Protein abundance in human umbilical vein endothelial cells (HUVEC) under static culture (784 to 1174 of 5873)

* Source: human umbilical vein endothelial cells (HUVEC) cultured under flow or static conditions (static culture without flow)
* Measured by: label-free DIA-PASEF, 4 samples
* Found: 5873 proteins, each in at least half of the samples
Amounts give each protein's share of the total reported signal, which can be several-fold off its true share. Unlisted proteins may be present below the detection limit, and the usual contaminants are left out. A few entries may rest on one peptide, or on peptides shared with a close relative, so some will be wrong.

rank,gene name,accession,share (%)
784,VPS33B,Q9H267,0.026
785,ACP1,P24666,0.026
786,VPS29,Q9UBQ0,0.026
787,DNAJB4,Q9UDY4,0.026
788,TMX1,Q9H3N1,0.026
789,EIF4G2,P78344,0.026
790,EIF3B,P55884,0.026
791,YWHAQ,P27348,0.026
792,PFDN1,O60925,0.025
793,GOLIM4,O00461,0.025
794,PCMT1,P22061,0.025
795,PUF60,Q9UHX1,0.025
796,IDH3A,P50213,0.025
797,MAP1B,P46821,0.025
798,GDI1,P31150,0.025
799,CMPK1,P30085,0.025
800,ADH5,P11766,0.025
801,NUP93,Q8N1F7,0.025
802,DNAJC3,Q13217,0.025
803,CORO1B,Q9BR76,0.025
804,RAB14,P61106,0.025
805,DDX1,Q92499,0.025
806,SDCBP,O00560,0.025
807,NDUFA4,O00483,0.025
808,ACOT7,O00154,0.025
809,EIF4EBP1,Q13541,0.025
810,SPARC,P09486,0.025
811,ITGA2,P17301,0.025
812,NRAS,P01111,0.025
813,CTSC,P53634,0.025
814,RPL37A,P61513,0.025
815,EIF6,P56537,0.025
816,NUCB1,Q02818,0.025
817,RPS24,P62847,0.025
818,IMPDH2,P12268,0.025
819,PHGDH,O43175,0.025
820,MMRN1,Q13201,0.025
821,SURF4,O15260,0.025
822,RPS6KA3,P51812,0.024
823,GYG1,P46976,0.024
824,NMT1,P30419,0.024
825,GEMIN5,Q8TEQ6,0.024
826,GET3,O43681,0.024
827,SLC25A24,Q6NUK1,0.024
828,PABPC4,Q13310,0.024
829,RASIP1,Q5U651,0.024
830,PTGES3,Q15185,0.024
831,RANGAP1,P46060,0.024
832,NT5E,P21589,0.024
833,RNPS1,Q15287,0.024
834,UQCRC1,P31930,0.024
835,FERMT2,Q96AC1,0.024
836,ACO1,P21399,0.024
837,NAE1,Q13564,0.024
838,HNRNPUL2,Q1KMD3,0.024
839,ABCE1,P61221,0.024
840,SUGT1,Q9Y2Z0,0.024
841,ATP5MJ,P56378,0.024
842,CCN2,P29279,0.024
843,EFHD2,Q96C19,0.024
844,TOP1,P11387,0.024
845,CNPY2,Q9Y2B0,0.024
846,ATP5PB,P24539,0.024
847,ECE1,P42892,0.024
848,MARCKSL1,P49006,0.024
849,CIRBP,Q14011,0.023
850,PPP1CA,P62136,0.023
851,SNX1,Q13596,0.023
852,MTPN,P58546,0.023
853,MT-CO2,P00403,0.023
854,EIF4B,P23588,0.023
855,PPP1R7,Q15435,0.023
856,UPF1,Q92900,0.023
857,H1-2,P16403,0.023
858,NECAP2,Q9NVZ3,0.023
859,GLOD4,Q9HC38,0.023
860,SF3B1,O75533,0.023
861,BZW2,Q9Y6E2,0.023
862,TP53I3,Q53FA7,0.023
863,NFIB,O00712,0.023
864,AP2A1,O95782,0.023
865,ARL1,P40616,0.023
866,JPT2,Q9H910,0.023
867,ATP2A2,P16615,0.023
868,ALDH9A1,P49189,0.023
869,NUDT21,O43809,0.023
870,ACE,P12821,0.023
871,IPO9,Q96P70,0.023
872,QKI,Q96PU8,0.023
873,PDHB,P11177,0.023
874,PSMD5,Q16401,0.023
875,PIR,O00625,0.023
876,SOD1,P00441,0.023
877,DLD,P09622,0.023
878,MCTS1,Q9ULC4,0.023
879,PFAS,O15067,0.022
880,GPX1,P07203,0.022
881,JPT1,Q9UK76,0.022
882,SEPTIN11,Q9NVA2,0.022
883,RAB5B,P61020,0.022
884,ARHGAP1,Q07960,0.022
885,HPCAL1,P37235,0.022
886,ANXA7,P20073,0.022
887,REXO2,Q9Y3B8,0.022
888,BOLA2,Q9H3K6,0.022
889,LSM12,Q3MHD2,0.022
890,CNN3,Q15417,0.022
891,DNM2,P50570,0.022
892,SWAP70,Q9UH65,0.022
893,TPT1,P13693,0.022
894,SEC24C,P53992,0.022
895,IARS2,Q9NSE4,0.022
896,DPP3,Q9NY33,0.022
897,HMOX2,P30519,0.022
898,TOMM40,O96008,0.022
899,NSFL1C,Q9UNZ2,0.022
900,FKBP11,Q9NYL4,0.022
901,YARS1,P54577,0.022
902,TARDBP,Q13148,0.022
903,RTN3,O95197,0.022
904,DDX21,Q9NR30,0.022
905,SRSF9,Q13242,0.022
906,TBCA,O75347,0.022
907,PYGB,P11216,0.022
908,PCNP,Q8WW12,0.022
909,NPEPPS,P55786,0.022
910,CD93,Q9NPY3,0.022
911,P3H1,Q32P28,0.022
912,TEK,Q02763,0.022
913,TMOD3,Q9NYL9,0.022
914,TMED5,Q9Y3A6,0.021
915,SEC24D,O94855,0.021
916,IFI16,Q16666,0.021
917,ETFA,P13804,0.021
918,CAPRIN1,Q14444,0.021
919,NOC4L,Q9BVI4,0.021
920,ATP5MK,Q96IX5,0.021
921,SNRNP70,P08621,0.021
922,UQCRFS1,P47985,0.021
923,PEPD,P12955,0.021
924,NOP58,Q9Y2X3,0.021
925,TRIM25,Q14258,0.021
926,HP1BP3,Q5SSJ5,0.021
927,PLP2,Q04941,0.021
928,MAP1LC3B2/MAP1LC3B,A6NCE7,0.021
929,RAB18,Q9NP72,0.021
930,TMX3,Q96JJ7,0.021
931,RAC1,P63000,0.021
932,MGST1,P10620,0.021
933,MTCH2,Q9Y6C9,0.021
934,HLA-C,P10321,0.021
935,PSMD7,P51665,0.021
936,LGALS3,P17931,0.021
937,CPT2,P23786,0.021
938,PGRMC1,O00264,0.021
939,TM9SF2,Q99805,0.021
940,PMM2,O15305,0.021
941,SEC13,P55735,0.021
942,PAK2,Q13177,0.021
943,TJP2,Q9UDY2,0.021
944,SF3A1,Q15459,0.021
945,PSMD14,O00487,0.021
946,SRPX,P78539,0.021
947,ACTA2/ACTG2,P62736,0.021
948,RCC1,P18754,0.02
949,MTDH,Q86UE4,0.02
950,MANF,P55145,0.02
951,AP2A2,O94973,0.02
952,FHL2,Q14192,0.02
953,OAT,P04181,0.02
954,EFTUD2,Q15029,0.02
955,ARL8B,Q9NVJ2,0.02
956,SQOR,Q9Y6N5,0.02
957,GRHPR,Q9UBQ7,0.02
958,NAPA,P54920,0.02
959,PGM3,O95394,0.02
960,SERPINB8,P50452,0.02
961,CAD,P27708,0.02
962,UBA2,Q9UBT2,0.02
963,NASP,P49321,0.02
964,PSMD12,O00232,0.02
965,NXF1,Q9UBU9,0.02
966,ETHE1,O95571,0.02
967,CCAR2,Q8N163,0.02
968,GPX4,P36969,0.02
969,AP1G1,O43747,0.02
970,HMGB2,P26583,0.02
971,ATIC,P31939,0.02
972,ATXN2L,Q8WWM7,0.02
973,CPPED1,Q9BRF8,0.02
974,TARS1,P26639,0.02
975,SCCPDH,Q8NBX0,0.02
976,SPECC1L,Q69YQ0,0.02
977,LRRC47,Q8N1G4,0.02
978,PTPN12,Q05209,0.02
979,RPS4Y1,P22090,0.02
980,FAM98A,Q8NCA5,0.02
981,SYNE1,Q8NF91,0.02
982,HSD17B10,Q99714,0.02
983,RTL8C,A6ZKI3,0.02
984,SRP14,P37108,0.02
985,CLTB,P09497,0.02
986,TRA2A,Q13595,0.02
987,DYNC1I2,Q13409,0.019
988,SFXN1,Q9H9B4,0.019
989,ARF6,P62330,0.019
990,NNT,Q13423,0.019
991,PLIN2,Q99541,0.019
992,ABI1,Q8IZP0,0.019
993,MYL9,P24844,0.019
994,CACYBP,Q9HB71,0.019
995,EMD,P50402,0.019
996,PPA2,Q9H2U2,0.019
997,PAFAH1B3,Q15102,0.019
998,PRMT5,O14744,0.019
999,RPL36A,P83881,0.019
1000,EXOC5,O00471,0.019
1001,CACNG6,Q9BXT2,0.019
1002,PML,P29590,0.019
1003,EPM2AIP1,Q7L775,0.019
1004,ELOB,Q15370,0.019
1005,MESD,Q14696,0.019
1006,MAPK3,P27361,0.019
1007,SNTB2,Q13425,0.019
1008,NUDT5,Q9UKK9,0.019
1009,FLII,Q13045,0.019
1010,PPM1F,P49593,0.019
1011,SGSH,P51688,0.019
1012,ARPC5L,Q9BPX5,0.019
1013,DPP9,Q86TI2,0.019
1014,BLVRA,P53004,0.019
1015,CCAR1,Q8IX12,0.019
1016,PRPF31,Q8WWY3,0.019
1017,SBDS,Q9Y3A5,0.019
1018,CCT6B,Q92526,0.019
1019,CORO7,P57737,0.019
1020,SF1,Q15637,0.019
1021,CPNE1,Q99829,0.019
1022,UBE2M,P61081,0.019
1023,BCAT1,P54687,0.019
1024,PSMC6,P62333,0.019
1025,ZC3H18,Q86VM9,0.019
1026,BLMH,Q13867,0.019
1027,NANS,Q9NR45,0.019
1028,DTYMK,P23919,0.019
1029,GBA1,P04062,0.019
1030,NAXE,Q8NCW5,0.019
1031,RPS15,P62841,0.019
1032,IGBP1,P78318,0.018
1033,GPX8,Q8TED1,0.018
1034,DPP7,Q9UHL4,0.018
1035,NOP56,O00567,0.018
1036,PDCD6,O75340,0.018
1037,ATP6V1B2,P21281,0.018
1038,TRAP1,Q12931,0.018
1039,EIF3L,Q9Y262,0.018
1040,TES,Q9UGI8,0.018
1041,OXCT1,P55809,0.018
1042,GAR1,Q9NY12,0.018
1043,SNRNP200,O75643,0.018
1044,S100A11,P31949,0.018
1045,DHCR7,Q9UBM7,0.018
1046,ALDOC,P09972,0.018
1047,NCEH1,Q6PIU2,0.018
1048,HSPA4L,O95757,0.018
1049,TIAL1,Q01085,0.018
1050,PITRM1,Q5JRX3,0.018
1051,ARHGEF1,Q92888,0.018
1052,SOD2,P04179,0.018
1053,CIAPIN1,Q6FI81,0.018
1054,TRAPPC3,O43617,0.018
1055,SPCS1,Q9Y6A9,0.018
1056,NDUFB9,Q9Y6M9,0.018
1057,NUDCD1,Q96RS6,0.018
1058,GAA,P10253,0.018
1059,RAB1B,Q9H0U4,0.018
1060,PSAP,P07602,0.018
1061,AP1B1,Q10567,0.018
1062,HACD3,Q9P035,0.018
1063,RSL1D1,O76021,0.018
1064,GNG12,Q9UBI6,0.018
1065,ANXA11,P50995,0.018
1066,SUCLG2,Q96I99,0.018
1067,SNX12,Q9UMY4,0.018
1068,LARP1,Q6PKG0,0.018
1069,PGRMC2,O15173,0.018
1070,RAD23A,P54725,0.018
1071,DUSP23,Q9BVJ7,0.018
1072,RPS29,P62273,0.018
1073,GNPDA1,P46926,0.018
1074,ACAA2,P42765,0.018
1075,ATP6V1G1,O75348,0.018
1076,LAMC1,P11047,0.018
1077,OGDH,Q02218,0.018
1078,SULT1B1,O43704,0.017
1079,FLOT1,O75955,0.017
1080,PLAA,Q9Y263,0.017
1081,SAMM50,Q9Y512,0.017
1082,DCTN3,O75935,0.017
1083,NKTR,P30414,0.017
1084,GGH,Q92820,0.017
1085,TXNRD1,Q16881,0.017
1086,RANBP2,P49792,0.017
1087,SEC23IP,Q9Y6Y8,0.017
1088,HTATIP2,Q9BUP3,0.017
1089,GFUS,Q13630,0.017
1090,NDUFB1,O75438,0.017
1091,CRKL,P46109,0.017
1092,P4HA2,O15460,0.017
1093,KLC1,Q07866,0.017
1094,NDUFS2,O75306,0.017
1095,EBP,Q15125,0.017
1096,ACAT2,Q9BWD1,0.017
1097,PDCD4,Q53EL6,0.017
1098,PDCD10,Q9BUL8,0.017
1099,GNPDA2,Q8TDQ7,0.017
1100,NDUFV1,P49821,0.017
1101,RSRC2,Q7L4I2,0.017
1102,ZNF207,O43670,0.017
1103,PRKAR2A,P13861,0.017
1104,TPR,P12270,0.017
1105,AP3S1,Q92572,0.017
1106,EIF2S3,P41091,0.017
1107,SGTA,O43765,0.017
1108,AP3M1,Q9Y2T2,0.017
1109,HNRNPAB,Q99729,0.017
1110,SRPRB,Q9Y5M8,0.017
1111,CTSA,P10619,0.017
1112,EEF1E1,O43324,0.017
1113,EPB41,P11171,0.017
1114,EOGT,Q5NDL2,0.017
1115,TJP1,Q07157,0.017
1116,CAPG,P40121,0.017
1117,POTEF,A5A3E0,0.017
1118,PALM2AKAP2,Q9Y2D5,0.017
1119,TMA7,Q9Y2S6,0.017
1120,GFPT1,Q06210,0.017
1121,IER3IP1,Q9Y5U9,0.017
1122,GALK1,P51570,0.017
1123,CBX3,Q13185,0.017
1124,SUPT16H,Q9Y5B9,0.017
1125,UFD1,Q92890,0.017
1126,PRAF2,O60831,0.017
1127,CBR3,O75828,0.017
1128,TWF1,Q12792,0.017
1129,HMGB3,O15347,0.017
1130,SRRM2,Q9UQ35,0.017
1131,TWF2,Q6IBS0,0.017
1132,MLEC,Q14165,0.017
1133,NIT1,Q86X76,0.017
1134,EEA1,Q15075,0.016
1135,ECHS1,P30084,0.016
1136,COX5B,P10606,0.016
1137,MCU,Q8NE86,0.016
1138,CYC1,P08574,0.016
1139,NDUFA13,Q9P0J0,0.016
1140,DBNL,Q9UJU6,0.016
1141,NIBAN2,Q96TA1,0.016
1142,HUWE1,Q7Z6Z7,0.016
1143,GORASP2,Q9H8Y8,0.016
1144,MYO6,Q9UM54,0.016
1145,PRKAR1A,P10644,0.016
1146,MRPL22,Q9NWU5,0.016
1147,CPNE3,O75131,0.016
1148,EIF5B,O60841,0.016
1149,CFL2,Q9Y281,0.016
1150,NUMA1,Q14980,0.016
1151,DNAJB11,Q9UBS4,0.016
1152,SSRP1,Q08945,0.016
1153,PPAT,Q06203,0.016
1154,PDAP1,Q13442,0.016
1155,CD44,P16070,0.016
1156,VBP1,P61758,0.016
1157,TSN,Q15631,0.016
1158,DCTN1,Q14203,0.016
1159,AKR7A2,O43488,0.016
1160,CRYL1,Q9Y2S2,0.016
1161,AHNAK2,Q8IVF2,0.016
1162,MICALL2,Q8IY33,0.016
1163,SLIRP,Q9GZT3,0.016
1164,BCAT2,O15382,0.016
1165,FLOT2,Q14254,0.016
1166,MAGT1,Q9H0U3,0.016
1167,ATP6V0D1,P61421,0.016
1168,PDCD5,O14737,0.016
1169,STX7,O15400,0.016
1170,USO1,O60763,0.016
1171,AIP,O00170,0.016
1172,ATP5MF,P56134,0.016
1173,RPL36AL,Q969Q0,0.016
1174,NOMO3/NOMO2,P69849,0.016